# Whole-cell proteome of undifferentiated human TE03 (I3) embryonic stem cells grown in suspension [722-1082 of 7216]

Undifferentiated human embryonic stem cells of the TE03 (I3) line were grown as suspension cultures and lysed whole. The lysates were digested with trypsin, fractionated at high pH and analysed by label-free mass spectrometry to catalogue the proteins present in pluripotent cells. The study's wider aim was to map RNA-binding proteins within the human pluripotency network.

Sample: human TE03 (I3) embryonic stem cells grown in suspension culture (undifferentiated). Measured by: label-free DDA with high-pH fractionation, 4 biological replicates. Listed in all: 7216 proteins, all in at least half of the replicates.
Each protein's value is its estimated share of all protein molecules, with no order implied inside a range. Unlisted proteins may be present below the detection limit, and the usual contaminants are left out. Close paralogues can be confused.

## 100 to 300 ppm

| gene | protein name |
| --- | --- |
| ABCE1 | ATP-binding cassette sub-family E member 1 |
| ACADM | Medium-chain specific acyl-CoA dehydrogenase, mitochondrial |
| ACAT1 | Acetyl-CoA acetyltransferase, mitochondrial |
| ACLY | ATP-citrate synthase |
| ACOT7 | Cytosolic acyl coenzyme A thioester hydrolase |
| ACSL3 | Fatty acid CoA ligase Acsl3 |
| ACSL4 | Long-chain-fatty-acid--CoA ligase 4 |
| ACTL6A | Actin-like protein 6A |
| ACTR1A | Alpha-centractin |
| ADD1 | Alpha-adducin |
| ADRM1 | Proteasomal ubiquitin receptor ADRM1 |
| ADSL | Adenylosuccinate lyase |
| AIFM1 | Apoptosis-inducing factor 1, mitochondrial |
| AIMP2 | Aminoacyl tRNA synthase complex-interacting multifunctional protein 2 |
| ANXA11 | Annexin A11 |
| ANXA3 | Annexin A3 |
| ANXA6 | Annexin A6 |
| ANXA7 | Annexin A7 |
| AP2A1 | AP-2 complex subunit alpha-1 |
| AP2B1 | AP-2 complex subunit beta |
| AP2M1 | AP-2 complex subunit mu |
| APEH | Acylamino-acid-releasing enzyme |
| ARCN1 | Coatomer subunit delta |
| ARHGAP1 | Rho GTPase-activating protein 1 |
| ARL3 | ADP-ribosylation factor-like protein 3 |
| ARMT1 | Damage-control phosphatase ARMT1 |
| ARPC1B | Actin-related protein 2/3 complex subunit 1B |
| ARPC3 | Actin-related protein 2/3 complex subunit 3 |
| ARPC4 | Actin-related protein 2/3 complex subunit 4 |
| ARPC5 | Actin-related protein 2/3 complex subunit 5 |
| ARPC5L | Actin-related protein 2/3 complex subunit 5-like protein |
| ARPP19 | cAMP-regulated phosphoprotein 19 |
| ASNS | Asparagine synthetase [glutamine-hydrolyzing] |
| ATP5F1C | ATP synthase F(1) complex subunit gamma, mitochondrial |
| ATP6V1A | V-type proton ATPase catalytic subunit A |
| ATP6V1B2 | V-type proton ATPase subunit B, brain isoform |
| ATP6V1G1 | V-type proton ATPase subunit G 1 |
| ATXN10 | Ataxin-10 |
| ATXN2L | Ataxin-2-like protein |
| BCAP31 | B-cell receptor-associated protein 31 |
| BLMH | Bleomycin hydrolase |
| BLVRB | Flavin reductase (NADPH) |
| BTF3 | Transcription factor BTF3 |
| BZW1 | eIF5-mimic protein 2 |
| CAD | Multifunctional protein CAD |
| CAPN1 | Calpain-1 catalytic subunit |
| CAPNS1 | Calpain small subunit 1 |
| CAPRIN1 | Caprin-1 |
| CAPZA1 | F-actin-capping protein subunit alpha-1 |
| CARHSP1 | Calcium-regulated heat-stable protein 1 |
| CBR1 | Carbonyl reductase [NADPH] 1 |
| CBS | Cystathionine beta-synthase |
| CCAR2 | Cell cycle and apoptosis regulator protein 2 |
| CCNB1 | G2/mitotic-specific cyclin-B1 |
| CD9 | CD9 antigen |
| CDH1 | Cadherin-1 |
| CDV3 | Protein CDV3 homolog |
| CELF1 | CUGBP Elav-like family member 1 |
| CHCHD3 | MICOS complex subunit MIC19 |
| CHTOP | Chromatin target of PRMT1 protein |
| CNBP | CCHC-type zinc finger nucleic acid binding protein |
| COPA | Coatomer subunit alpha |
| COPB1 | Coatomer subunit beta |
| COPB2 | Coatomer subunit beta' |
| COPE | Coatomer subunit epsilon |
| COPS4 | COP9 signalosome complex subunit 4 |
| COPS8 | COP9 signalosome complex subunit 8 |
| CORO1C | Coronin-1C |
| COTL1 | Coactosin-like protein |
| COX17 | Cytochrome c oxidase copper chaperone |
| COX6B1 | Cytochrome c oxidase subunit 6B1 |
| CPNE3 | Copine-3 |
| CREB1 | Cyclic AMP-responsive element-binding protein 1 |
| CRKL | Crk-like protein |
| CSRP2 | Cysteine and glycine-rich protein 2 |
| CTBP2 | C-terminal-binding protein 2 |
| CTPS1 | CTP synthase 1 |
| CTPS2 | CTP synthase 2 |
| CTSB | Cathepsin B |
| CXCL5 | C-X-C motif chemokine 5 |
| CYB5A | Cytochrome b5 |
| CYC1 | Cytochrome c1, heme protein, mitochondrial |
| CZIB | CXXC motif containing zinc binding protein |
| DCTN2 | Dynactin subunit 2 |
| DCTPP1 | dCTP pyrophosphatase 1 |
| DDAH1 | N(G),N(G)-dimethylarginine dimethylaminohydrolase 1 |
| DDB1 | DNA damage-binding protein 1 |
| DDOST | Dolichyl-diphosphooligosaccharide--protein glycosyltransferase 48 kDa subunit |
| DDX6 | Probable ATP-dependent RNA helicase DDX6 |
| DENR | Density-regulated protein |
| DFFA | DNA fragmentation factor subunit alpha |
| DHCR24 | Delta(24)-sterol reductase |
| DLAT | Dihydrolipoyllysine-residue acetyltransferase component of pyruvate dehydrogenase complex, mitochondrial |
| DLD | Dihydrolipoyl dehydrogenase, mitochondrial |
| DNAJA1 | DnaJ homolog subfamily A member 1 |
| DNAJB1 | DnaJ homolog subfamily B member 1 |
| DNAJB6 | DnaJ homolog subfamily B member 6 |
| DNAJC8 | DnaJ homolog subfamily C member 8 |
| DNMT3B | DNA (cytosine-5)-methyltransferase 3B |
| DYNC1H1 | Cytoplasmic dynein 1 heavy chain 1 |
| DYNLT1 | Dynein light chain Tctex-type 1 |
| EBP | 3-beta-hydroxysteroid-Delta(8),Delta(7)-isomerase |
| ECH1 | Delta(3,5)-Delta(2,4)-dienoyl-CoA isomerase, mitochondrial |
| ECHS1 | Enoyl-CoA hydratase, mitochondrial |
| ECI1 | Enoyl-CoA delta isomerase 1, mitochondrial |
| EFTUD2 | 116 kDa U5 small nuclear ribonucleoprotein component |
| EIF3A | Eukaryotic translation initiation factor 3 subunit A |
| EIF3C/EIF3CL | Eukaryotic translation initiation factor 3 subunit C |
| EIF3D | Eukaryotic translation initiation factor 3 subunit D |
| EIF3E | Eukaryotic translation initiation factor 3 subunit E |
| EIF3H | Eukaryotic translation initiation factor 3 subunit H |
| EIF4A2 | Eukaryotic initiation factor 4A-II |
| EIF4B | Eukaryotic translation initiation factor 4B |
| EIF4E | Eukaryotic translation initiation factor 4E |
| EIF4EBP2 | Eukaryotic translation initiation factor 4E-binding protein 2 |
| EIF4G1 | Eukaryotic translation initiation factor 4 gamma 1 |
| EIF4G2 | Eukaryotic translation initiation factor 4 gamma 2 |
| EIF5 | Eukaryotic translation initiation factor 5 |
| EMD | Emerin |
| ENSA | Alpha-endosulfine |
| EPCAM | Epithelial cell adhesion molecule |
| ERGIC1 | Endoplasmic reticulum-Golgi intermediate compartment protein 1 |
| ERP44 | Endoplasmic reticulum resident protein 44 |
| EXOSC1 | Exosome complex component CSL4 |
| EXOSC4 | Exosome complex component RRP41 |
| FAHD2A | Oxaloacetate tautomerase FAHD2A, mitochondrial |
| FAM136A | Protein FAM136A |
| FAM98B | Protein FAM98B |
| FARSA | Phenylalanine--tRNA ligase alpha subunit |
| FDFT1 | Squalene synthase |
| FDPS | Farnesyl pyrophosphate synthase |
| FEN1 | Flap endonuclease 1 |
| FKBP2 | Peptidyl-prolyl cis-trans isomerase FKBP2 |
| FKBP8 | Peptidyl-prolyl cis-trans isomerase FKBP8 |
| FUBP3 | Far upstream element-binding protein 3 |
| GATD3 | Glutamine amidotransferase-like class 1 domain-containing protein 3, mitochondrial |
| GCN1 | Stalled ribosome sensor GCN1 |
| GDI1 | Rab GDP dissociation inhibitor alpha |
| GET3 | ATPase GET3 |
| GFPT1 | Glutamine--fructose-6-phosphate aminotransferase [isomerizing] 1 |
| GHITM | Growth hormone-inducible transmembrane protein |
| GJA1 | Gap junction alpha-1 protein |
| GLRX3 | Glutaredoxin-3 |
| GLRX5 | Glutaredoxin-related protein 5, mitochondrial |
| GMPS | GMP synthase [glutamine-hydrolyzing] |
| GNB2 | Guanine nucleotide-binding protein G(I)/G(S)/G(T) subunit beta-2 |
| GPX1 | Glutathione peroxidase 1 |
| GPX4 | Phospholipid hydroperoxide glutathione peroxidase GPX4 |
| GRB2 | Growth factor receptor-bound protein 2 |
| GRHPR | Glyoxylate reductase/hydroxypyruvate reductase |
| HACD3 | Very-long-chain (3R)-3-hydroxyacyl-CoA dehydratase 3 |
| HADHA | Trifunctional enzyme subunit alpha, mitochondrial |
| HADHB | Trifunctional enzyme subunit beta, mitochondrial |
| HDAC2 | Histone deacetylase 2 |
| HMGCS1 | Hydroxymethylglutaryl-CoA synthase, cytoplasmic |
| HSD17B12 | Very-long-chain 3-oxoacyl-CoA reductase |
| HSPA2 | Heat shock-related 70 kDa protein 2 |
| IER3IP1 | Immediate early response 3-interacting protein 1 |
| IGF2BP2 | Insulin-like growth factor 2 mRNA-binding protein 2 |
| IPO7 | Importin-7 |
| IPO9 | Importin-9 |
| ISG15 | Ubiquitin-like protein ISG15 |
| ISOC2 | Isochorismatase domain-containing protein 2 |
| IST1 | IST1 homolog |
| JPT1 | Jupiter microtubule associated homolog 1 |
| KARS1 | Lysine--tRNA ligase |
| L1TD1 | LINE-1 type transposase domain-containing protein 1 |
| LAMTOR4 | Ragulator complex protein LAMTOR4 |
| LAMTOR5 | Ragulator complex protein LAMTOR5 |
| LAP3 | Cytosol aminopeptidase |
| LBR | Delta(14)-sterol reductase LBR |
| LMNA | Prelamin-A/C |
| LMNB2 | Lamin-B2 |
| LONP1 | Lon protease homolog, mitochondrial |
| LSM4 | U6 snRNA-associated Sm-like protein LSm4 |
| MAGED2 | Melanoma-associated antigen D2 |
| MARS1 | Methionine--tRNA ligase, cytoplasmic |
| MAT2B | Methionine adenosyltransferase 2 subunit beta |
| MCM6 | DNA replication licensing factor MCM6 |
| MCTS1 | Malignant T-cell-amplified sequence 1 |
| MDP1 | Magnesium-dependent phosphatase 1 |
| MKKS | Alternative protein MKKS |
| MOB1A | MOB kinase activator 1A |
| MRPL43 | Large ribosomal subunit protein mL43 |
| MRTO4 | mRNA turnover protein 4 homolog |
| MSH2 | DNA mismatch repair protein Msh2 |
| MSH6 | DNA mismatch repair protein Msh6 |
| MSN | Moesin |
| MTAP | S-methyl-5'-thioadenosine phosphorylase |
| NAMPT | Nicotinamide phosphoribosyltransferase |
| NANS | N-acetylneuraminate-9-phosphate synthase |
| NDUFA12 | NADH dehydrogenase [ubiquinone] 1 alpha subcomplex subunit 12 |
| NDUFA13 | NADH dehydrogenase [ubiquinone] 1 alpha subcomplex subunit 13 |
| NDUFA3 | NADH dehydrogenase [ubiquinone] 1 alpha subcomplex subunit 3 |
| NDUFA4 | Cytochrome c oxidase subunit NDUFA4 |
| NDUFA8 | NADH dehydrogenase [ubiquinone] 1 alpha subcomplex subunit 8 |
| NDUFB10 | NADH dehydrogenase [ubiquinone] 1 beta subcomplex subunit 10 |
| NDUFB4 | NADH dehydrogenase [ubiquinone] 1 beta subcomplex subunit 4 |
| NDUFB9 | NADH dehydrogenase [ubiquinone] 1 beta subcomplex subunit 9 |
| NDUFS1 | NADH-ubiquinone oxidoreductase 75 kDa subunit, mitochondrial |
| NDUFS2 | NADH dehydrogenase [ubiquinone] iron-sulfur protein 2, mitochondrial |
| NDUFS5 | NADH dehydrogenase [ubiquinone] iron-sulfur protein 5 |
| NDUFS6 | NADH dehydrogenase [ubiquinone] iron-sulfur protein 6, mitochondrial |
| NDUFV2 | NADH dehydrogenase [ubiquinone] flavoprotein 2, mitochondrial |
| NHERF1 | Na(+)/H(+) exchange regulatory cofactor NHE-RF1 |
| NHP2 | H/ACA ribonucleoprotein complex subunit 2 |
| NLN | Neurolysin, mitochondrial |
| NLRP2 | NACHT, LRR and PYD domains-containing protein 2 |
| NOP2 | 28S rRNA (cytosine(4447)-C(5))-methyltransferase |
| NOP58 | Nucleolar protein 58 |
| NQO2 | Ribosyldihydronicotinamide dehydrogenase [quinone] |
| NSFL1C | NSFL1 cofactor p47 |
| NTPCR | Cancer-related nucleoside-triphosphatase |
| NUCKS1 | Nuclear ubiquitous casein and cyclin-dependent kinase substrate 1 |
| NUDCD2 | NudC domain-containing protein 2 |
| NUDT21 | Cleavage and polyadenylation specificity factor subunit 5 |
| NUP35 | Nucleoporin NUP35 |
| NUP93 | Nuclear pore complex protein Nup93 |
| OCIAD1 | OCIA domain-containing protein 1 |
| OLA1 | Obg-like ATPase 1 |
| PAFAH1B3 | Platelet-activating factor acetylhydrolase IB subunit alpha1 |
| PAK1 | Serine/threonine-protein kinase PAK 1 |
| PAWR | PRKC apoptosis WT1 regulator protein |
| PCK2 | Phosphoenolpyruvate carboxykinase [GTP], mitochondrial |
| PCMT1 | Protein-L-isoaspartate(D-aspartate) O-methyltransferase |
| PEPD | Xaa-Pro dipeptidase |
| PFKP | ATP-dependent 6-phosphofructokinase, platelet type |
| PHPT1 | 14 kDa phosphohistidine phosphatase |
| PIN1 | Peptidyl-prolyl cis-trans isomerase NIMA-interacting 1 |
| PMM2 | Phosphomannomutase 2 |
| PMPCB | Mitochondrial-processing peptidase subunit beta |
| PNP | Purine nucleoside phosphorylase |
| POLR2E | DNA-directed RNA polymerases I, II, and III subunit RPABC1 |
| POU5F1/POU5F1B | POU domain, class 5, transcription factor 1 |
| PPAT | Amidophosphoribosyltransferase |
| PPIH | Peptidyl-prolyl cis-trans isomerase H |
| PPIL1 | Peptidyl-prolyl cis-trans isomerase-like 1 |
| PPM1G | Protein phosphatase 1G |
| PPP2CB | Serine/threonine-protein phosphatase 2A catalytic subunit beta isoform |
| PRKRA | Interferon-inducible double-stranded RNA-dependent protein kinase activator A |
| PSMA2 | Proteasome subunit alpha type-2 |
| PSMD12 | 26S proteasome non-ATPase regulatory subunit 12 |
| PSMD5 | 26S proteasome non-ATPase regulatory subunit 5 |
| PSMD8 | 26S proteasome non-ATPase regulatory subunit 8 |
| PSPH | Phosphoserine phosphatase |
| PTBP2 | Polypyrimidine tract-binding protein 2 |
| PTMS | Parathymosin |
| PTRHD1 | Putative peptidyl-tRNA hydrolase PTRHD1 |
| PYCR2 | Pyrroline-5-carboxylate reductase 2 |
| QARS1 | Glutamine--tRNA ligase |
| QDPR | Dihydropteridine reductase |
| QKI | KH domain-containing RNA-binding protein QKI |
| RAB10 | Ras-related protein Rab-10 |
| RAB14 | Ras-related protein Rab-14 |
| RAP1B | Ras-related protein Rap-1b |
| RBM12 | RNA-binding protein 12 |
| RBM39 | RNA-binding protein 39 |
| RBM4 | RNA-binding protein 4 |
| RBM8A | RNA-binding protein 8A |
| RBPMS | RNA-binding protein with multiple splicing |
| RCC1 | Regulator of chromosome condensation |
| RCN2 | Reticulocalbin-2 |
| RDH11 | Retinol dehydrogenase 11 |
| REEP5 | Receptor expression-enhancing protein 5 |
| REXO2 | Oligoribonuclease, mitochondrial |
| RFC2 | Replication factor C subunit 2 |
| RHEB | GTP-binding protein Rheb |
| RNPS1 | RNA-binding protein with serine-rich domain 1 |
| ROMO1 | Reactive oxygen species modulator 1 |
| RPA1 | Replication protein A 70 kDa DNA-binding subunit |
| RRM2 | Ribonucleoside-diphosphate reductase subunit M2 |
| S100A11 | Protein S100-A11 |
| SDHA | Succinate dehydrogenase [ubiquinone] flavoprotein subunit, mitochondrial |
| SEC13 | Protein SEC13 homolog |
| SEPTIN11 | Septin-11 |
| SEPTIN7 | Septin-7 |
| SEPTIN9 | Septin-9 |
| SF1 | Splicing factor 1 |
| SF3A1 | Splicing factor 3A subunit 1 |
| SF3A2 | Splicing factor 3A subunit 2 |
| SF3A3 | Splicing factor 3A subunit 3 |
| SF3B1 | Splicing factor 3B subunit 1 |
| SF3B2 | Splicing factor 3B subunit 2 |
| SF3B3 | Splicing factor 3B subunit 3 |
| SF3B5 | Splicing factor 3B subunit 5 |
| SF3B6 | Splicing factor 3B subunit 6 |
| SFXN1 | Sideroflexin-1 |
| SGTA | Small glutamine-rich tetratricopeptide repeat-containing protein alpha |
| SH3BGRL3 | SH3 domain-binding glutamic acid-rich-like protein 3 |
| SH3GL1 | Endophilin-A2 |
| SLC25A1 | Tricarboxylate transport protein, mitochondrial |
| SLC25A13 | Electrogenic aspartate/glutamate antiporter SLC25A13, mitochondrial |
| SLC2A3/SLC2A14 | Solute carrier family 2, facilitated glucose transporter member 3 |
| SLC3A2 | Amino acid transporter heavy chain SLC3A2 |
| SMARCC1 | SWI/SNF complex subunit SMARCC1 |
| SMN1 | Survival motor neuron protein |
| SNAP23 | Synaptosomal-associated protein 23 |
| SNRNP40 | U5 small nuclear ribonucleoprotein 40 kDa protein |
| SNRPB/SNRPN | Small nuclear ribonucleoprotein-associated proteins B and B' |
| SNRPB2 | U2 small nuclear ribonucleoprotein B'' |
| SNRPC | U1 small nuclear ribonucleoprotein C |
| SNX12 | Sorting nexin-12 |
| SNX2 | Sorting nexin-2 |
| SPCS2 | Signal peptidase complex subunit 2 |
| SPCS3 | Signal peptidase complex subunit 3 |
| SPTAN1 | Spectrin alpha chain, non-erythrocytic 1 |
| SPTBN1 | Spectrin beta chain, non-erythrocytic 1 |
| SRM | Spermidine synthase |
| SRSF11 | Serine/arginine-rich splicing factor 11 |
| SSR1 | Translocon-associated protein subunit alpha |
| SSR4 | Translocon-associated protein subunit delta |
| STOML2 | Stomatin-like protein 2, mitochondrial |
| STT3A | Dolichyl-diphosphooligosaccharide--protein glycosyltransferase subunit STT3A |
| SUCLA2 | Succinate--CoA ligase [ADP-forming] subunit beta, mitochondrial |
| SUCLG1 | Succinate--CoA ligase [ADP/GDP-forming] subunit alpha, mitochondrial |
| SUMO1 | Small ubiquitin-related modifier 1 |
| SUPT16H | FACT complex subunit SPT16 |
| TARDBP | TAR DNA-binding protein 43 |
| TFAM | Transcription factor A, mitochondrial |
| THY1 | Thy-1 membrane glycoprotein |
| TIMM23/TIMM23B | Mitochondrial import inner membrane translocase subunit Tim23 |
| TIMM50 | Mitochondrial import inner membrane translocase subunit TIM50 |
| TIMM8A | Mitochondrial import inner membrane translocase subunit Tim8 A |
| TIMM8B | Mitochondrial import inner membrane translocase subunit Tim8 B |
| TLN1 | Talin-1 |
| TMED9 | Transmembrane emp24 domain-containing protein 9 |
| TMEM205 | Transmembrane protein 205 |
| TMOD3 | Tropomodulin-3 |
| TNPO1 | Transportin-1 |
| TOMM20 | Mitochondrial import receptor subunit TOM20 homolog |
| TOMM5 | Mitochondrial import receptor subunit TOM5 homolog |
| TOMM7 | Mitochondrial import receptor subunit TOM7 homolog |
| TOMM70 | Mitochondrial import receptor subunit TOM70 |
| TOP1 | DNA topoisomerase 1 |
| TRAP1 | Heat shock protein 75 kDa, mitochondrial |
| TRIM71 | E3 ubiquitin-protein ligase TRIM71 |
| TRMT112 | Multifunctional methyltransferase subunit TRM112-like protein |
| TTLL12 | Tubulin--tyrosine ligase-like protein 12 |
| TUBB6 | Tubulin beta-6 chain |
| TXNDC12 | Thioredoxin domain-containing protein 12 |
| TXNRD1 | Thioredoxin reductase 1, cytoplasmic |
| UBA2 | SUMO-activating enzyme subunit 2 |
| UBE2C | Ubiquitin-conjugating enzyme E2 C |
| UFD1 | Ubiquitin recognition factor in ER-associated degradation protein 1 |
| UGDH | UDP-glucose 6-dehydrogenase |
| UQCR10 | Cytochrome b-c1 complex subunit 9 |
| UQCRFS1/UQCRFS1P1 | Cytochrome b-c1 complex subunit Rieske, mitochondrial |
| UQCRQ | Cytochrome b-c1 complex subunit 8 |
| USP14 | Ubiquitin carboxyl-terminal hydrolase 14 |
| USP5 | Ubiquitin carboxyl-terminal hydrolase 5 |
| VAPB | Vesicle-associated membrane protein-associated protein B/C |
| VARS1 | Valine--tRNA ligase |
| VBP1 | Prefoldin subunit 3 |
| VPS29 | Vacuolar protein sorting-associated protein 29 |
| VSNL1 | Visinin-like protein 1 |
| WARS1 | Tryptophan--tRNA ligase, cytoplasmic |
| WDR77 | Methylosome protein WDR77 |
| XPO1 | Exportin-1 |
| YAP1 | Transcriptional coactivator YAP1 |
| YBX3 | Y-box-binding protein 3 |
| ZYX | Zyxin |